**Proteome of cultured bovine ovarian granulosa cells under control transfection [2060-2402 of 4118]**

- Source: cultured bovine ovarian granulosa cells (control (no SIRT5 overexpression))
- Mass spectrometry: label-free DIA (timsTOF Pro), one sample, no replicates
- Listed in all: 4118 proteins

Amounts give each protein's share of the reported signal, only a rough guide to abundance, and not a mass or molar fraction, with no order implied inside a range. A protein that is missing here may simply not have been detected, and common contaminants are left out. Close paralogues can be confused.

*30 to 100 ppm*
- A0A3Q1LLE0
- A0A3Q1M129
- Acetoacetyl-CoA synthetase (AACS)
- Alpha-aminoadipic semialdehyde synthase, mitochondrial (AASS)
- Multidrug resistance-associated protein 1 (ABCC1)
- Active breakpoint cluster region-related protein (ABR)
- Acyl-CoA-binding domain-containing protein 5 (ACBD5)
- Acyl-coenzyme A thioesterase 8 (ACOT8)
- Adenosine kinase (ADK)
- Mitochondrial inner membrane m-AAA protease component AFG3L2 (AFG3L2)
- 1-acylglycerol-3-phosphate O-acyltransferase 3 (AGPAT3)
- Aldehyde dehydrogenase family 16 member A1 (ALDH16A1)
- Alpha-1,3-glucosyltransferase (ALG6)
- Anoctamin (ANO6)
- AP complex subunit beta (AP1B1)
- AP-1 complex subunit sigma-1A (AP1S1)
- Methylthioribulose-1-phosphate dehydratase (APIP)
- ADP ribosylation factor guanine nucleotide exchange factor 2 (ARFGEF2)
- Rho guanine nucleotide exchange factor 7 (ARHGEF7)
- Armadillo repeat-containing X-linked protein 3 (ARMCX3)
- Armadillo like helical domain containing 3 (ARMH3)
- Acetylserotonin O-methyltransferase like (ASMTL)
- Sodium/potassium-transporting ATPase subunit alpha-2 (ATP1A2)
- ATP synthase F(0) complex subunit k, mitochondrial (ATP5MK)
- V-type proton ATPase 116 kDa subunit a 1 (ATP6V0A1)
- Transcriptional regulator ATRX (ATRX)
- Ataxin-10 (ATXN10)
- Ataxin 2 (ATXN2)
- Beta-1,4-galactosyltransferase (B4GALT4)
- BAG family molecular chaperone regulator 5 (BAG5)
- Large proline-rich protein BAG6 (BAG6)
- Protein BRICK1 (BRK1)
- Mitotic checkpoint protein BUB3 (BUB3)
- Caspase-8 (CASP8)
- Coiled-coil and C2 domain-containing protein 1A (CC2D1A)
- Cell division cycle and apoptosis regulator protein 1 (CCAR1)
- Mitochondrial potassium channel (CCDC51)
- Cell division cycle 5-like protein (CDC5L)
- CDK5 regulatory subunit associated protein 3 (CDK5RAP3)
- CUGBP Elav-like family member 1 (CELF1)
- Cilia- and flagella-associated protein 36 (CFAP36)
- Cingulin (CGN)
- Chromodomain-helicase-DNA-binding protein 4 (CHD4)
- Calcium homeostasis endoplasmic reticulum protein (CHERP)
- Charged multivesicular body protein 2A (CHMP2A)
- Chromatin target of PRMT1 protein (CHTOP)
- CDGSH iron-sulfur domain-containing protein 2 (CISD2)
- Calmegin (CLGN)
- Bis(monoacylglycero)phosphate synthase CLN5 (CLN5)
- Metal transporter (CNNM2)
- CCR4-NOT transcription complex subunit 9 (CNOT9)
- Protein canopy homolog 3 (CNPY3)
- Protein canopy homolog 4 (CNPY4)
- Conserved oligomeric Golgi complex subunit 2 (COG2)
- Coilin (COIL)
- Cleavage and polyadenylation specificity factor subunit 7 (CPSF7)
- Protein disulfide isomerase CRELD1 (CRELD1)
- Adapter molecule crk (CRK)
- Casein kinase I isoform delta (CSNK1D)
- Cleavage stimulation factor subunit 2 (CSTF2)
- Cleavage stimulation factor subunit 3 (CSTF3)
- Cystathionine gamma-lyase (CTH)
- Dipeptidyl peptidase 1 (CTSC)
- Cullin 4A (CUL4A)
- Cullin-5 (CUL5)
- Cullin 7 (CUL7)
- Cytochrome P450 20A1 (CYP20A1)
- Lanosterol 14-alpha demethylase (CYP51A1)
- DAB adaptor protein 2 (DAB2)
- Small ribosomal subunit protein mS29 (DAP3)
- DDB1 and CUL4 associated factor 8 (DCAF8)
- DCN1-like protein (DCUN1D1)
- ATP-dependent RNA helicase (DDX10)
- RNA helicase (DHX16)
- Death-inducer obliterator 1 (DIDO1)
- Divergent protein kinase domain 2A (DIPK2A)
- DLG associated protein 4 (DLGAP4)
- DnaJ homolog subfamily C member 2 (DNAJC2)
- DnaJ homolog subfamily C member 3 (DNAJC3)
- DnaJ homolog subfamily C member 7 (DNAJC7)
- 2'-deoxynucleoside 5'-phosphate N-hydrolase 1 (DNPH1)
- 2-(3-amino-3-carboxypropyl)histidine synthase subunit 1 (DPH1)
- D-aminoacyl-tRNA deacylase 1 (DTD1)
- E1BCE0
- EBNA1 binding protein 2 (EBNA1BP2)
- Elongation factor-like GTPase 1 (EFL1)
- hypoxia-inducible factor-proline dioxygenase (EGLN1)
- Translation initiation factor eIF2B subunit beta (EIF2B2)
- ER membrane protein complex subunit 3 (EMC3)
- ER membrane protein complex subunit 4 (EMC4)
- ENDOD1 protein (ENDOD1)
- Protein 4.1 (EPB41)
- Epidermal growth factor receptor substrate 15-like 1 (EPS15L1)
- Aminopeptidase (ERAP1)
- ELKS/RAB6-interacting/CAST family member 1 (ERC1)
- Endoplasmic reticulum-Golgi intermediate compartment protein 3 (ERGIC3)
- Endoplasmic reticulum lectin (ERLEC1)
- Erlin (ERLIN1)
- Exocyst complex component 3 (EXOC3)
- F1MFJ6
- F1MYN0
- F6S1D0
- FAS-associated death domain protein (FADD)
- Family with sequence similarity 120 member C (FAM120C)
- F-box only protein 3 (FBXO3)
- F-box only protein 7 (FBXO7)
- FRY like transcription coactivator (FRYL)
- pre-rRNA processing protein FTSJ3 (FTSJ3)
- G3N016
- Large ribosomal subunit protein mL64 (GADD45GIP1)
- Cyclin-G-associated kinase (GAK)
- H/ACA ribonucleoprotein complex subunit (GAR1)
- Glycerophosphodiester phosphodiesterase 1 (GDE1)
- Sulfhydryl oxidase (GFER)
- Golgi associated, gamma adaptin ear containing, ARF binding protein 3 (GGA3)
- Gamma-glutamylaminecyclotransferase (GGACT)
- Vitamin K-dependent gamma-carboxylase (GGCX)
- GLI pathosis related 2 (GLIPR2)
- Glutaredoxin-1 (GLRX)
- G protein subunit beta 4 (GNB4)
- Golgi phosphoprotein 3 (GOLPH3)
- Golgi SNAP receptor complex member 2 (GOSR2)
- GRAM domain containing 2B (GRAMD2B)
- Glutathione reductase (GSR)
- Nucleolar GTP-binding protein 1 (GTPBP4)
- 5'-deoxynucleotidase HDDC2 (HDDC2)
- Hepatoma-derived growth factor (HDGF)
- Haloacid dehalogenase-like hydrolase domain-containing 5 (HDHD5)
- HEAT repeat-containing protein 1 (HEATR1)
- HEAT repeat-containing protein 3 (HEATR3)
- E3 ubiquitin-protein ligase (HECTD1)
- HECT and RLD domain containing E3 ubiquitin protein ligase family member 6 (HERC6)
- Protein HEXIM1 (HEXIM1)
- Hypoxia-inducible factor 1-alpha inhibitor (HIF1AN)
- Adenosine 5'-monophosphoramidase HINT2 (HINT2)
- Huntingtin-interacting protein 1 (HIP1)
- High mobility group protein B2 (HMGB2)
- Hook microtubule tethering protein 3 (HOOK3)
- Estradiol 17-beta-dehydrogenase 11 (HSD17B11)
- 3-keto-steroid reductase/17-beta-hydroxysteroid dehydrogenase 7 (HSD17B7)
- 3 beta-hydroxysteroid dehydrogenase type 7 (HSD3B7)
- Serine protease HTRA1 (HTRA1)
- E3 ubiquitin-protein ligase HUWE1 (HUWE1)
- Integrin-linked kinase-associated serine/threonine phosphatase 2C (ILKAP)
- Inositol monophosphatase 1 (IMPA1)
- Alpha-internexin (INA)
- Integrin alpha-7 (ITGA7)
- Inositol 1,4,5-trisphosphate receptor (ITPR2)
- Lipid droplet-associated hydrolase (LDAH)
- LIM domain-containing protein 1 (LIMD1)
- E3 ubiquitin-protein ligase RNF213 (LOC509283)
- Acyl-CoA dehydrogenase family member 10 (LOC511425)
- Lysophosphatidylcholine acyltransferase 2 (LPCAT2)
- Lysophospholipid acyltransferase 5 (LPCAT3)
- U6 snRNA-associated Sm-like protein LSm2 (LSM2)
- Leucine zipper protein 1 (LUZP1)
- palmitoyl-protein hydrolase (LYPLA2)
- LYR motif-containing protein 4 (LYRM4)
- non-specific serine/threonine protein kinase (MARK3)
- Methionine adenosyltransferase 2 subunit beta (MAT2B)
- Methylcrotonoyl-CoA carboxylase subunit alpha, mitochondrial (MCCC1)
- MAPK regulated corepressor interacting protein 1 (MCRIP1)
- Mediator of RNA polymerase II transcription subunit 1 (MED1)
- Transport and Golgi organization protein 1 homolog (MIA3)
- Target of rapamycin complex subunit LST8 (MLST8)
- Myosin phosphatase Rho-interacting protein (MPRIP)
- Large ribosomal subunit protein bL21m (MRPL21)
- Large ribosomal subunit protein uL22m (MRPL22)
- Large ribosomal subunit protein bL27m (MRPL27)
- Large ribosomal subunit protein mL38 (MRPL38)
- Large ribosomal subunit protein mL46 (MRPL46)
- Small ribosomal subunit protein uS10m (MRPS10)
- Small ribosomal subunit protein mS40 (MRPS18B)
- Small ribosomal subunit protein uS2m (MRPS2)
- Small ribosomal subunit protein mS22 (MRPS22)
- DNA mismatch repair protein Msh2 (MSH2)
- Myosin light chain kinase, smooth muscle (MYLK)
- Unconventional myosin-X (MYO10)
- Unconventional myosin-Va (MYO5A)
- Myosin IXB (MYO9B)
- N-alpha-acetyltransferase 15, NatA auxiliary subunit (NAA15)
- N-acetyl-D-glucosamine kinase (NAGK)
- Alpha-N-acetylglucosaminidase (NAGLU)
- Gamma-soluble NSF attachment protein (NAPG)
- ATP-dependent (S)-NAD(P)H-hydrate dehydratase (NAXD)
- Cytoplasmic protein (NCK1)
- NADH dehydrogenase [ubiquinone] 1 alpha subcomplex subunit 6 (NDUFA6)
- Nectin cell adhesion molecule 2 (NECTIN2)
- NEK6-subfamily protein kinase (NEK7)
- Neurolysin, mitochondrial (NLN)
- NudC domain-containing protein 1 (NUDCD1)
- NudC domain-containing protein 3 (NUDCD3)
- Peroxisomal coenzyme A diphosphatase NUDT7 (NUDT7)
- Nuclear pore complex protein Nup133 (NUP133)
- Nucleoredoxin (NXN)
- Protein odr-4 homolog (ODR4)
- Oxidized low-density lipoprotein receptor 1 (OLR1)
- Oxysterol-binding protein (OSBPL11)
- Mitochondrial inner membrane protein OXA1L (OXA1L)
- Serine/threonine-protein kinase PAK 1 (PAK1)
- Peptidyl-glycine alpha-amidating monooxygenase (PAM)
- Poly [ADP-ribose] polymerase (PARP4)
- Polysaccharide biosynthesis domain containing 1 (PBDC1)
- Ethanolamine-phosphate cytidylyltransferase (PCYT2)
- Programmed cell death protein 5 (PDCD5)
- Phosphodiesterase 4D interacting protein (PDE4DIP)
- PDS5 cohesin associated factor A (PDS5A)
- Phospholipase D2 (PLD2)
- Chromosome 9 open reading frame 46 ortholog (PLGRKT)
- Patatin like phospholipase domain containing 6 (PNPLA6)
- DNA-directed RNA polymerases I, II, and III subunit RPABC1 (POLR2E)
- Proteasome maturation protein (POMP)
- inorganic diphosphatase (PPA2)
- Amidophosphoribosyltransferase (PPAT)
- peptidylprolyl isomerase (PPIG)
- Protein phosphatase 1 regulatory subunit 7 (PPP1R7)
- Nuclear inhibitor of protein phosphatase 1 (PPP1R8)
- Serine/threonine-protein phosphatase 2A 56 kDa regulatory subunit epsilon isoform (PPP2R5E)
- Protein phosphatase 3 catalytic subunit alpha (PPP3CA)
- Lysosomal Pro-X carboxypeptidase (PRCP)
- 5'-AMP-activated protein kinase subunit gamma-1 (PRKAG1)
- Phosphoribosyl pyrophosphate synthase-associated protein 2 (PRPSAP2)
- Peroxiredoxin-like 2A (PRXL2A)
- Proteasome subunit alpha type-5 (PSMA5)
- Proteasome subunit beta type-9 (PSMB9)
- Proteasome activator complex subunit 4 (PSME4)
- Tyrosine-protein phosphatase non-receptor type 23 (PTPN23)
- Tyrosine-protein phosphatase non-receptor type 9 (PTPN9)
- Pseudouridylate synthase 1 homolog (PUS1)
- Sulfhydryl oxidase (QSOX1)
- Ras-related protein Rab-13 (RAB13)
- Ras-related protein Rab-18 (RAB18)
- Ras-related protein Rab-34 (RAB34)
- RAB5B, member RAS onco family (RAB5B)
- Rab-like protein 6 (RABL6)
- mRNA export factor (RAE1)
- E3 SUMO-protein ligase RanBP2 (RANBP2)
- Ras GTPase-activating protein 1 (RASA1)
- Histone-binding protein RBBP7 (RBBP7)
- RNA-binding protein 10 (RBM10)
- RNA-binding protein 12 (RBM12)
- Pre-mRNA-splicing factor RBM22 (RBM22)
- RNA-binding motif, single-stranded-interacting protein 1 (RBMS1)
- Rabenosyn, RAB effector (RBSN)
- Aminopeptidase B (RNPEP)
- Rho-associated protein kinase 1 (ROCK1)
- Replication protein A 32 kDa subunit (RPA2)
- Large ribosomal subunit protein eL34 (RPL34)
- Regulation of nuclear pre-mRNA domain-containing protein (RPRD1B)
- Ribonucleoside-diphosphate reductase (RRM1)
- Ribosomal RNA processing 12 homolog (RRP12)
- Ribosomal RNA-processing protein 7 homolog A (RRP7)
- RUN and FYVE domain containing 3 (RUFY3)
- Protein S100-B (S100B)
- Deoxynucleoside triphosphate triphosphohydrolase SAMHD1 (SAMHD1)
- Protein SCO1 homolog, mitochondrial (SCO1)
- Protein SCO2 homolog, mitochondrial (SCO2)
- Signal peptidase complex catalytic subunit SEC11A (SEC11A)
- Nucleoporin SEH1 (SEH1L)
- Methanethiol oxidase (SELENBP1)
- Selenide, water dikinase 1 (SEPHS1)
- Splicing factor 3B subunit 5 (SF3B5)
- SH3 domain binding glutamate rich protein (SH3BGR)
- Nucleotide exchange factor SIL1 (SIL1)
- NAD-dependent protein deacylase sirtuin-5, mitochondrial (SIRT5)
- SKI2 subunit of superkiller complex (SKIC2)
- Solute carrier family 3 member 2 (SLC3A2)
- Choline transporter-like protein 2 (SLC44A2)
- Solute carrier family 4 member 1 adaptor protein (SLC4A1AP)
- Sodium/hydrogen exchanger 1 (SLC9A1)
- Mothers against decapentaplegic homolog 4 (SMAD4)
- SWI/SNF related, matrix associated, actin dependent regulator of chromatin, subfamily a, member 1 (SMARCA1)
- SWI/SNF related, matrix associated, actin dependent regulator of chromatin subfamily c member 1 (SMARCC1)
- U1 small nuclear ribonucleoprotein A (SNRPA)
- SNRPA1 protein (SNRPA1)
- Sorting nexin-4 (SNX4)
- Sorting nexin-5 (SNX5)
- Sorbin and SH3 domain containing 3 (SORBS3)
- Sortilin (SORT1)
- Spermatogenesis-associated protein 20 (SPATA20)
- Signal peptide peptidase like 2A (SPPL2A)
- Sepiapterin reductase (SPR)
- SPRY domain-containing protein 4 (SPRYD4)
- GDH/6PGL endoplasmic bifunctional protein (SPSB1)
- Squalene monooxygenase (SQLE)
- Steroid receptor RNA activator 1 (SRA1)
- Signal recognition particle subunit SRP72 (SRP72)
- non-specific serine/threonine protein kinase (SRPK1)
- Serine/arginine repetitive matrix 2 (SRRM2)
- Dolichyl-diphosphooligosaccharide--protein glycosyltransferase subunit STT3B (STT3B)
- Syntaxin-5 (STX5)
- Inactive C-alpha-formylglycine-generating enzyme 2 (SUMF2)
- Sad1 and UNC84 domain containing 1 (SUN1)
- FACT complex subunit (SUPT16H)
- Transcription elongation factor SPT4 (SUPT4H1)
- Transducin beta-like protein 2 (TBL2)
- Transducin beta-like protein 3 (TBL3)
- Transforming growth factor beta-2 proprotein (TGFB2)
- THO complex subunit 1 (THOC1)
- Thymocyte nuclear protein 1 (THYN1)
- Tight junction protein 2 (TJP2)
- Transmembrane emp24 domain-containing protein 5 (TMED5)
- Transmembrane protein 201 (TMEM201)
- Transmembrane protein 263 (TMEM263)
- non-specific serine/threonine protein kinase (TP53RK)
- Thiopurine S-methyltransferase (TPMT)
- TRIO and F-actin binding protein (TRIOBP)
- TSC22 domain family protein 1 (TSC22D1)
- Taxilin alpha (TXLNA)
- Thioredoxin reductase 2, mitochondrial (TXNRD2)
- Ubiquitin conjugation factor E4 A (UBE4A)
- Ubiquitin conjugation factor E4 (UBE4B)
- Ubiquitin-like domain-containing CTD phosphatase 1 (UBLCP1)
- E3 ubiquitin-protein ligase (UBR1)
- UBX domain-containing protein 4 (UBXN4)
- UBX domain-containing protein 7 (UBXN7)
- Ubiquitin recognition factor in ER-associated degradation protein 1 (UFD1)
- UDP-glucose ceramide glucosyltransferase-like 1 (UGGT2)
- Regulator of nonsense transcripts 2 (UPF2)
- Uroporphyrinogen decarboxylase (UROD)
- Ubiquitin carboxyl-terminal hydrolase 10 (USP10)
- Ubiquitin carboxyl-terminal hydrolase 39 (USP39)
- Ubiquitin carboxyl-terminal hydrolase 4 (USP4)
- U3 small nucleolar RNA-associated protein 15 homolog (UTP15)
- U3 small nucleolar RNA-associated protein 18 homolog (UTP18)
- UDP-glucuronic acid decarboxylase 1 (UXS1)
- Prefoldin subunit 3 (VBP1)
- Spermatogenesis-defective protein 39 homolog (VIPAS39)
- Vacuolar protein sorting-associated protein 28 homolog (VPS28)
- WW domain binding protein 2 (WBP2)
- WD repeat-containing protein 11 (WDR11)
- WD repeat-containing protein 26 (WDR26)
- WD repeat-containing protein 37 (WDR37)
- WD repeat-containing protein 43 (WDR43)
- WD repeat-containing protein 44 (WDR44)
- Methylosome protein WDR77 (WDR77)
- Exportin-T (XPOT)
- 5'-3' exoribonuclease (XRN2)
- ATP-dependent zinc metalloprotease YME1L1 (YME1L1)
- Protein archease (ZBTB8OS)
- Zinc finger C3HC-type containing 1 (ZC3HC1)
- Cytoplasmic 60S subunit biogenesis factor ZNF622 (ZNF622)
- Zinc finger SWIM-type containing 8 (ZSWIM8)